Title: Polar metabolites and free fatty acids in the jejunum of untreated male C57BL/6 mice

Jejunum from young adult male C57BL/6 mice on a standard chow diet was rinsed in saline buffer, stored at -80 °C, extracted with cold aqueous methanol and analysed by hydrophilic-interaction chromatography with high-resolution mass spectrometry. These mice received plain drinking water as the control arm of a study on metformin, the first-line type 2 diabetes drug that acts largely on the liver and gut. Animals were fasted for five hours before tissue collection.

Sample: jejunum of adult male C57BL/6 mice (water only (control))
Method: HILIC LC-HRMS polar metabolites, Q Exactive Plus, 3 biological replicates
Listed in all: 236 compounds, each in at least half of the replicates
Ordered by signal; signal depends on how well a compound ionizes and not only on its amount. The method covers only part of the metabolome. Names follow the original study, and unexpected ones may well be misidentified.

Lactic acid
Choline
Taurine
Creatine
Phosphorylcholine
Leucine or Isoleucine
Linoleic acid
Betaine
Phenylalanine
Glycerophosphocholine
O-Acetylcarnitine
Malic acid
Succinic acid
Carnitine
Elaidic acid or Oleic acid or Petroselinic acid
Palmitic acid
Proline
Ascorbic acid
Arginine
Glutamic acid
Glutathione
Tryptophan
Arachidonic acid
Aspartic acid
Glycerol 3-phosphate
Glutamine
Nicotinamide
Valine
Hypoxanthine
Alanine
FA 22:6
Acetylcholine
Xanthine
AMP
Lysine
Histidine
Phosphoethanolamine
Taurochenodeoxycholic acid
Methionine
Tyrosine
Asparagine
Citric acid or Isocitric acid
Stearic acid
Uracil
myo-Inositol
Adenosine
Threonine
Uric acid
Itaconic acid
Fumaric acid
Inosine
3-Hydroxybutyric acid
CAR 4:0
Deoxycarnitine
Myristic acid
Serine
Uridine
Gluconic acid or Galactonic acid
Palmitoleic acid
Allantoin
Eicosapentaenoic acid
Pyruvic acid
Glycine
Citrulline
CAR 3:0
UMP
Trigonelline
Hexose phosphate
CAR 4:0;OH
Pyroglutamic acid
GMP
Ribose 5-phosphate
Gamma-Linolenic acid
3-Methyl-2-oxovaleric acid or 4-Methyl-2-oxovaleric acid
Methylimidazoleacetic acid
UDP-N-acetylglucosamine
Pantothenic acid
Hypotaurine
Ornithine
N6,N6,N6-Trimethyllysine
Threonic acid
1-Methylnicotinamide
CAR 16:0
GABA
Butyric acid
Adenine
Dihydrouracil
1-Methylhistidine or 3-Methylhistidine
Acetoacetic acid
Glucuronic acid
Cystine
Glucose
Phenylacetic acid
Glyceric acid
Indoleacetaldehyde
UDP-glucose
Cytidine
Heptadecanoic acid
ADP
Dimethylarginine
CDP-choline
Dihydroxyacetone phosphate or Glyceraldehyde 3-phosphate
Guanosine
ADP-ribose
2-Oxoglutaric acid
Cytosine
NAD+
Chenodeoxycholic acid or Deoxycholic acid
Ribitol or Xylitol or Arabitol
CDP-ethanolamine
Pipecolic acid
Guanine
Azelaic acid
2-Hydroxybutyric acid
N-Acetylalanine
2-Hydroxyglutaric acid
Lauric acid
CAR 18:0
N-Acetylglutamic acid
Phosphocreatine
5-Hydroxyindoleacetic acid
N-Acetylneuraminic acid
3-Methyl-2-oxobutanoic acid
Riboflavin
Serotonin
N-Acetylgalactosamine or N-Acetylglucosamine
Trimethylamine N-oxide
Histamine
Fructose bisphosphate
Succinic semialdehyde
Creatinine
2-Phosphoglyceric acid or 3-Phosphoglyceric acid
CAR 18:1
Glutarylcarnitine
Cysteic acid
Aconitic acid
N-Acetylasparagine
Glucosamine 6-phosphate
Cysteine
Indoxyl sulfate
Guanidoacetic acid
N-Acetylaspartic acid
Glutathione disulfide
Argininosuccinic acid
N-Acetylmethionine
CMP
S-Adenosylmethionine
Citraconic acid
4-Guanidinobutanoic acid
CAR 14:0
IMP
Dimethylglycine
CAR 18:2
UDP-glucuronic acid
ATP
Hippuric acid
Xanthosine
Cysteinylglycine
trans-4-Hydroxyproline
Decanoic acid
Galactitol or Mannitol or Sorbitol
2-Aminoisobutyric acid or 3-Aminoisobutyric acid
Glutaric acid
Sedoheptulose 7-phosphate
Kynurenine
Anserine
Succinylcarnitine
MG 18:1
Carnosine
Thiamine
3-Hydroxy-3-methylglutaric acid
UDP
Methionine sulfoxide
Nicotinamide mononucleotide
Mesaconic acid
Cholesterol sulfate
CAR 16:1
Deoxyuridine
Galactaric acid or Glucaric acid
3-Hydroxy-N6,N6,N6-trimethyllysine
Ophthalmic acid
4-Pyridoxic acid
N-Glycolylneuraminic acid
Methyl galactoside or Pinitol
GDP
N-Acetyltryptophan
Erythrose 4-phosphate
Biotin
CAR 14:1
CAR 12:0
Thymine
CAR 16:0;OH
Cystathionine
Raffinose
6-Phosphogluconic acid
CAR 15:0
CAR 17:0
Imidazoleacetic acid
S-Adenosylhomocysteine
5-Hydroxytryptophan
Thiamine pyrophosphate
Coenzyme A
Deoxycytidine
Pyridoxal
Phosphoenolpyruvic acid
CAR 5:1
Dihydrobiopterin
10-Hydroxydecanoic acid
SM
Glucosamine
cAMP
12-Hydroxydodecanoic acid
S-Lactoylglutathione
Erythritol or Threitol
Ribose 1,5-bisphosphate
CAR 10:1
Glucosamine 6-sulfate
Desmosterol
Methylthioadenosine
Indole-3-pyruvic acid
Glycochenodeoxycholic acid
AICAR
CAR 16:1;O
4-Hydroxyphenylpyruvic acid
CAR 18:3
FAD
UTP
3-Ureidopropionic acid
GTP
Thymidine
NADP+
Deoxyadenosine
Acetyl-CoA
Methylguanidine
NADH
Porphobilinogen

Lactate, choline, taurine and creatine lead the list, followed by phosphocholine, branched-chain amino acids and free linoleic acid, a mix typical of an absorptive epithelium with active membrane turnover. The tauro-conjugated bile acid taurochenodeoxycholic acid ranks fairly high, and the plant sugar raffinose appears further down. Both likely reflect bile and dietary material left in the gut wall despite rinsing.